**park7 (protein deglycase), Xenopus tropicalis [Q5CZZ7]**

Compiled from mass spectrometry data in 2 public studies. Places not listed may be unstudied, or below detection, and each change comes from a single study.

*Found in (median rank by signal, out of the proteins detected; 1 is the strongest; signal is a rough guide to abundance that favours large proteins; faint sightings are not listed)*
- embryo  rank 180 of 1900 (1 study)
- toe tip  rank 220 of 2300 (1 study)
- back skin  rank 280 of 2100 (1 study)
- toe tip with claw  rank 400 of 2100 (1 study)